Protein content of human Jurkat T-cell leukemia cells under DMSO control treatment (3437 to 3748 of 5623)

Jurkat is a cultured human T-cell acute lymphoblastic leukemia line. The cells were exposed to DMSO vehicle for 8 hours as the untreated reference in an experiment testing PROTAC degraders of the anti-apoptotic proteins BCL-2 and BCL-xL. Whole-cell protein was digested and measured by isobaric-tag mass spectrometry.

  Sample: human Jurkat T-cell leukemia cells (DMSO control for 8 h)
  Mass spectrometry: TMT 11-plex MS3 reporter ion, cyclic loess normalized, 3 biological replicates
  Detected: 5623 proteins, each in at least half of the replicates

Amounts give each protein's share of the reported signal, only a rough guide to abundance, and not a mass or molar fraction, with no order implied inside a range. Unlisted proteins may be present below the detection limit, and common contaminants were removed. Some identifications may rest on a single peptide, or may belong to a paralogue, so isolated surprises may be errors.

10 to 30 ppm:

| symbol | accession |
| --- | --- |
| AAMDC | Q9H7C9 |
| ACAP2 | Q15057 |
| ACOT8 | O14734 |
| ADGB | Q8N7X0 |
| ADI1 | Q9BV57 |
| AGO3 | Q9H9G7 |
| AGPAT5 | Q9NUQ2 |
| ARFGEF2 | Q9Y6D5 |
| ARHGAP4 | P98171 |
| ARID1B | Q8NFD5 |
| ARMC8 | Q8IUR7 |
| ARNT | P27540 |
| ARRB1 | P49407 |
| ASF1B | Q9NVP2 |
| AUP1 | Q9Y679 |
| BAG5 | Q9UL15 |
| BCL10 | O95999 |
| BLOC1S2 | Q6QNY1 |
| BMI1/PCGF2 | P35226 |
| BRAT1 | Q6PJG6 |
| BRD7 | Q9NPI1 |
| C2orf49 | Q9BVC5 |
| CC2D1B | Q5T0F9 |
| CD81 | P60033 |
| CDCA2 | Q69YH5 |
| CDCA5 | Q96FF9 |
| CDK5RAP2 | Q96SN8 |
| CEP250 | Q9BV73 |
| CEP290 | O15078 |
| CHCHD6 | Q9BRQ6 |
| CHTF18 | Q8WVB6 |
| CHURC1 | Q8WUH1 |
| CNOT11 | Q9UKZ1 |
| COG1 | Q8WTW3 |
| COG4 | Q9H9E3 |
| COG6 | Q9Y2V7 |
| COMMD10 | Q9Y6G5 |
| COMMD5 | Q9GZQ3 |
| CRYZL1 | O95825 |
| CSNK1G1/CSNK1G2/CSNK1G3 | Q9HCP0 |
| CTSB | P07858 |
| CXorf38 | Q8TB03 |
| DECR2 | Q9NUI1 |
| DHODH | Q02127 |
| DHX33 | Q9H6R0 |
| DOK1 | Q99704 |
| DPH6 | Q7L8W6 |
| EDRF1 | Q3B7T1 |
| EIF2AK4 | Q9P2K8 |
| EIF2B2 | P49770 |
| EIF4E2 | O60573 |
| ELOVL5 | Q9NYP7 |
| ENPP4 | Q9Y6X5 |
| EPHX2 | P34913 |
| ERAL1 | O75616 |
| ERLEC1 | Q96DZ1 |
| ESF1 | Q9H501 |
| EXOC1 | Q9NV70 |
| FAM83D | Q9H4H8 |
| FAM98C | Q17RN3 |
| FASTKD2 | Q9NYY8 |
| FHL2 | Q14192 |
| FHOD1 | Q9Y613 |
| FLI1 | Q01543 |
| FNTA | P49354 |
| FOXO3 | O43524 |
| GAMT | Q14353 |
| GGPS1 | O95749 |
| GIMAP5 | Q96F15 |
| GLA | P06280 |
| GM2A | P17900 |
| GNB1L | Q9BYB4 |
| GNB2/GNB4 | P62879 |
| GOLGA2 | Q08379 |
| GPN1 | Q9HCN4 |
| GRK3 | P35626 |
| GTF3A | Q92664 |
| HCCS | P53701 |
| HDGFL3 | Q9Y3E1 |
| IL2RG | P31785 |
| INTS7 | Q9NVH2 |
| INTS8 | Q75QN2 |
| ISG20L2 | Q9H9L3 |
| ITK | Q08881 |
| JAM3 | Q9BX67 |
| KATNA1 | O75449 |
| KBTBD11 | O94819 |
| KBTBD8 | Q8NFY9 |
| KIF20B | Q96Q89 |
| KIF22 | Q14807 |
| KNL1 | Q8NG31 |
| KYAT1 | Q16773 |
| LAMP2 | P13473 |
| LARP7 | Q4G0J3 |
| LIG4 | P49917 |
| LPXN | O60711 |
| MAP2K3 | P46734 |
| MAP2K7 | O14733 |
| MAP4K1 | Q92918 |
| MAP4K5 | Q9Y4K4 |
| MAVS | Q7Z434 |
| MAZ | P56270 |
| MBD2 | Q9UBB5 |
| MED12 | Q93074 |
| MED17 | Q9NVC6 |
| MED6 | O75586 |
| MEN1 | O00255 |
| METTL3 | Q86U44 |
| MFGE8 | Q08431 |
| MGAT2 | Q10469 |
| MICU1 | Q9BPX6 |
| MON2 | Q7Z3U7 |
| MORF4L2 | Q15014 |
| MPDU1 | O75352 |
| MPHOSPH8 | Q99549 |
| MPRIP | Q6WCQ1 |
| MPV17L2 | Q567V2 |
| MRPL13 | Q9BYD1 |
| MRPL14 | Q6P1L8 |
| MRPS10 | P82664 |
| MRPS18B | Q9Y676 |
| MTFP1 | Q9UDX5 |
| MTMR2 | Q13614 |
| MTMR3/MTMR4 | Q13615 |
| MTR | Q99707 |
| NACC1 | Q96RE7 |
| NAT14 | Q8WUY8 |
| NBEAL2 | Q6ZNJ1 |
| NDUFB6 | O95139 |
| NEMF | O60524 |
| NFXL1 | Q6ZNB6 |
| NIT1 | Q86X76 |
| NPC1 | O15118 |
| NPC2 | P61916 |
| NSUN4 | Q96CB9 |
| NT5DC2 | Q9H857 |
| NTHL1 | P78549 |
| NUDT15 | Q9NV35 |
| NVL | O15381 |
| OARD1 | Q9Y530 |
| OSBPL3 | Q9H4L5 |
| OSBPL9 | Q96SU4 |
| OTULIN | Q96BN8 |
| PCK2 | Q16822 |
| PECAM1 | P16284 |
| PIAS1 | O75925 |
| PIGS | Q96S52 |
| PIKFYVE | Q9Y2I7 |
| PLEKHA2 | Q9HB19 |
| PLEKHG4 | Q58EX7 |
| PMS1 | P54277 |
| PNPO | Q9NVS9 |
| POLB | P06746 |
| POLR1G | O15446 |
| POLR3C | Q9BUI4 |
| POMK | Q9H5K3 |
| PTAR1 | Q7Z6K3 |
| PTK2B | Q14289 |
| PTK7 | Q13308 |
| PURA | Q00577 |
| QTRT2 | Q9H974 |
| RALGAPB | Q86X10 |
| RAPGEF6 | Q8TEU7 |
| RBPJ | Q06330 |
| RCOR3 | Q9P2K3 |
| RIOX1 | Q9H6W3 |
| RP9 | Q8TA86 |
| RPP25L | Q8N5L8 |
| RSBN1L | Q6PCB5 |
| RUSF1 | Q96GQ5 |
| RXRB | P28702 |
| SAP30 | O75446 |
| SCAF1 | Q9H7N4 |
| SCARB2 | Q14108 |
| SCRN3 | Q0VDG4 |
| SDR39U1 | Q9NRG7 |
| SEC24D | O94855 |
| SFSWAP | Q12872 |
| SGPL1 | O95470 |
| SH3GLB2 | Q9NR46 |
| SHQ1 | Q6PI26 |
| SLC4A7 | Q9Y6M7 |
| SLFN5 | Q08AF3 |
| SLU7 | O95391 |
| SMG6 | Q86US8 |
| SNUPN | O95149 |
| SNX18 | Q96RF0 |
| SP1 | P08047 |
| SP110 | Q9HB58 |
| SP3 | Q02447 |
| SPTY2D1 | Q68D10 |
| SRC | P12931 |
| SSNA1 | O43805 |
| SSR3 | Q9UNL2 |
| STAMBPL1 | Q96FJ0 |
| STK10 | O94804 |
| STOM | P27105 |
| STRN | O43815 |
| TAB1 | Q15750 |
| TAF4 | O00268 |
| TAP1 | Q03518 |
| TAPBP | O15533 |
| TARS2 | Q9BW92 |
| TDRKH | Q9Y2W6 |
| TENT4B/TENT4A | Q8NDF8 |
| TFCP2 | Q12800 |
| TIGAR | Q9NQ88 |
| TIMM13 | Q9Y5L4 |
| TLE1/TLE4/TLE2 | Q04724 |
| TLK2 | Q86UE8 |
| TMEM167B | Q9NRX6 |
| TMEM209 | Q96SK2 |
| TMEM87A | Q8NBN3 |
| TMSB10 | P63313 |
| TMX4 | Q9H1E5 |
| TNRC6B | Q9UPQ9 |
| TOP3A | Q13472 |
| TOPBP1 | Q92547 |
| TOR1AIP2 | Q8NFQ8 |
| TP53I3 | Q53FA7 |
| TPP1 | O14773 |
| TRAF6 | Q9Y4K3 |
| TRAPPC12 | Q8WVT3 |
| TRIM65 | Q6PJ69 |
| TSC22D4 | Q9Y3Q8 |
| TSTD1 | Q8NFU3 |
| TUBA4A | P68366 |
| UBE4B | O95155 |
| UBR1 | Q8IWV7 |
| UBXN4 | Q92575 |
| UHRF2 | Q96PU4 |
| UNG | P13051 |
| UQCR10 | Q9UDW1 |
| USP20 | Q9Y2K6 |
| UTP3 | Q9NQZ2 |
| VASP | P50552 |
| VPS52 | Q8N1B4 |
| VRK3 | Q8IV63 |
| WDR89 | Q96FK6 |
| XPO6 | Q96QU8 |
| YIF1B | Q5BJH7 |
| ZBTB33 | Q86T24 |
| ZC3H13 | Q5T200 |
| ZMYM2 | Q9UBW7 |
| ZMYM3 | Q14202 |
| ZNF148 | Q9UQR1 |
| ZNF346 | Q9UL40 |
| ZNF384 | Q8TF68 |
| ZNG1B/ZNG1A/ZNG1E/… | Q8IUF1 |
| ZYX | Q15942 |

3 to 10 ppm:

| symbol | accession |
| --- | --- |
| ADISSP | Q9GZN8 |
| AKT1S1 | Q96B36 |
| ANKRD52 | Q8NB46 |
| CACUL1 | Q86Y37 |
| CCDC90B | Q9GZT6 |
| CD5 | P06127 |
| CENPB | P07199 |
| CNNM3 | Q8NE01 |
| COX8A | P10176 |
| DNAJC21 | Q5F1R6 |
| DPYD | Q12882 |
| ECT2 | Q9H8V3 |
| GLIPR2 | Q9H4G4 |
| GMNN | O75496 |
| GNPDA2 | Q8TDQ7 |
| GTF2H1 | P32780 |
| IGFBP2 | P18065 |
| KDM3A | Q9Y4C1 |
| KIF18B | Q86Y91 |
| KPNA4 | O00629 |
| MAP2K4 | P45985 |
| MCEE | Q96PE7 |
| MCU | Q8NE86 |
| METTL1 | Q9UBP6 |
| Mgu | P10746 |
| MLLT1 | Q03111 |
| MRPS30 | Q9NP92 |
| NHEJ1 | Q9H9Q4 |
| NOA1 | Q8NC60 |
| NR2C2AP | Q86WQ0 |
| NUMB | P49757 |
| PDCD4 | Q53EL6 |
| PEF1 | Q9UBV8 |
| PELI2 | Q9HAT8 |
| PIK3CD | O00329 |
| PPIL2 | Q13356 |
| RASA1 | P20936 |
| RMND1 | Q9NWS8 |
| RNF220 | Q5VTB9 |
| RYBP | Q8N488 |
| SIRT2 | Q8IXJ6 |
| SLC30A1 | Q9Y6M5 |
| SMAD4 | Q13485 |
| SNRNP27 | Q8WVK2 |
| SS18 | Q15532 |
| STX12 | Q86Y82 |
| TBPL1 | P62380 |
| TMEM245 | Q9H330 |
| TNKS1BP1 | Q9C0C2 |
| TOR1B | O14657 |
| TOX | O94900 |
| TRAPPC1 | Q9Y5R8 |
| TRIM27 | P14373 |
| UBASH3B | Q8TF42 |
| UBE2T | Q9NPD8 |
| VMA22 | Q96NT0 |
| VPS41 | P49754 |
| VPS51 | Q9UID3 |
| WAS | P42768 |
| WDR91 | A4D1P6 |
| ZNF217 | O75362 |
| ZNF622 | Q969S3 |